== Ubiquitin carboxyl-terminal hydrolase 7 (Usp7), Rattus norvegicus ==

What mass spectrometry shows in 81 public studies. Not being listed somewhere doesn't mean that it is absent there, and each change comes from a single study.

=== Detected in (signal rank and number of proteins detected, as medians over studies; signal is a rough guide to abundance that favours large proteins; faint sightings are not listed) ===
- spermatids	#150 of 4200 (1 study)
- blood	#110 of 1400 (1 study)
- spermatocytes	#200 of 4300 (1 study)
- neurointermediate lobe of pituitary	#450 of 7400 (2 studies, 420 to 480)
- thymus	#330 of 3800 (1 study)
- heart primordium	#630 of 7200 (1 study)
- lateral septum	#500 of 3800 (1 study)
- INS-1 832/13 cells	#480 of 3200 (1 study)
- R28 cells	#620 of 4200 (1 study)
- primitive heart tube	#850 of 7100 (1 study)
- PC12 cells	#610 of 3600 (3 studies, 210 to 1600)
- testis	#560 of 3000 (4 studies, 410 to 1300)
- INS-1E cells	#830 of 6300 (2 studies, 550 to 1100)
- INS-1 cells	#760 of 5000 (1 study)
- Sertoli cells	#780 of 4400 (1 study)
- frontal cortex	#1000 of 5800 (2 studies, 490 to 1500)
- spleen	#820 of 2600 (1 study)
- ovary	#790 of 2400 (1 study)
- medial amygdala	#1100 of 4500 (1 study)
- RCS cells	#1000 of 3400 (1 study)
- oligodendrocyte precursor cells	#1000 of 3400 (1 study)
- astrocytes	#1100 of 3700 (1 study)
- hippocampus	#1200 of 4400 (9 studies, middle half 930 to 1400)
- medial prefrontal cortex	#1300 of 4500 (1 study)
- right atrium	#1500 of 5700 (1 study)
- cultured neuronal cells	#1600 of 6300 (1 study)
- left atrium	#1500 of 5600 (1 study)
- prostate	#1300 of 3900 (1 study)
- nucleus accumbens	#1600 of 5900 (2 studies, 850 to 2300)
- NR8383 cells	#1600 of 6000 (1 study)
- cortical neurons	#1200 of 3300 (2 studies, 1100 to 1300)
- spinal cord	#1600 of 5500 (4 studies, 1200 to 1900)
- brain	#1200 of 3200 (7 studies, 890 to 2300)
- lung	#1600 of 5100 (3 studies, 1100 to 1700)
- right ventricle	#1600 of 5300 (1 study)
- left ventricle	#1700 of 5400 (1 study)
- cardiomyocyte-neuron co-culture	#1100 of 2500 (1 study)
- cardiomyocytes	#1400 of 3500 (4 studies, 810 to 2700)
- neocortex	#1400 of 3300 (1 study)
- visual cortex	#1100 of 1900 (1 study)
- skeletal muscle	#1200 of 2600 (2 studies, 1100 to 1400)
- heart ventricle	#1200 of 2100 (1 study)
- kidney	#1600 of 4000 (4 studies, 1300 to 1800)
- glomerulus	#2100 of 6200 (1 study)
- bone marrow mesenchymal stromal cells	#2400 of 7300 (1 study)
- liver	#1600 of 3500 (7 studies, 760 to 2500)
- cardiac fibroblasts	#1500 of 2800 (1 study)
- cerebellum molecular layer	#2000 of 5100 (1 study)
- trigeminal ganglion	#2100 of 4800 (1 study)
- cochlea	#1400 of 2000 (1 study)
- heart left ventricle	#1900 of 3600 (2 studies, 1500 to 2300)
- heart	#2200 of 4500 (6 studies, 1000 to 2800)
- kidney tubules	#2500 of 5900 (1 study)
- cerebellar white matter	#2400 of 4900 (1 study)
- atrial cardiomyocytes	#2300 of 4400 (1 study)
- submandibular gland	#2500 of 4700 (1 study)
- cerebral cortex	#2400 of 3900 (1 study)

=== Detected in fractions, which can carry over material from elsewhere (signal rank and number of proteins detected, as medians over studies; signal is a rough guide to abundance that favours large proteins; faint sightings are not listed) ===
- frontal cortex, synaptosomes	#580 of 6700 (1 study)
- spermatids, manchette	#320 of 1700 (1 study)
- PC12 cells, culture medium	#410 of 1900 (1 study)
- INS-1E cells, nucleus	#900 of 9300 (1 study)
- L6 myoblasts, membranes	#800 of 6200 (1 study)
- INS-1E cells, membranes	#1200 of 9300 (1 study)
- INS-1E cells, cytoplasm	#1100 of 6800 (1 study)

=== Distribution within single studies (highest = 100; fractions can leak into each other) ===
- testis 100, spleen 32, brain 28, heart 21, down to liver 13
- testis 100, skeletal muscle 29, lung 28, kidney 28
- fractions of INS-1E cells: nucleus 100, cytoplasm 59, whole 54, membranes 49

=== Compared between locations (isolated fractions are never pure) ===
- defect callus with scaffold vs contralateral bone, diabetic rats, 21 days [femoral bone tissue of rats]: 1.7x lower (n=4)
- nucleus vs total lysate [Rattus norvegicus INS-1E cells]: 1.8x higher (n=3)
- liver vs brain [Rattus norvegicus]: 2.2x lower (n=8, technical repeats)
- skeletal muscle vs liver, both fresh frozen [Rattus norvegicus]: 2x higher (n=4)
- testis vs liver, both fresh frozen [Rattus norvegicus]: 7.5x higher (n=4)
- testis vs kidney [Rattus norvegicus]: 3.8x higher (n=4)
- testis vs liver [Rattus norvegicus]: 3.5x higher (n=3)